## Uridine kinase (Os02g0273000), Oryza sativa

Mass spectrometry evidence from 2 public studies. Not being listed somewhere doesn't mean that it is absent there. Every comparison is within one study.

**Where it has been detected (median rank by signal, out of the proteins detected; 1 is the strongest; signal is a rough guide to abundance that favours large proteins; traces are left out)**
leaf	rank 3400 of 7700 (2 studies, 3000 to 3700)
seed	rank 4000 of 6000 (1 study)

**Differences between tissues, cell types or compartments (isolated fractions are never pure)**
seed vs leaf — Oryza sativa — 1.9× lower (n=3)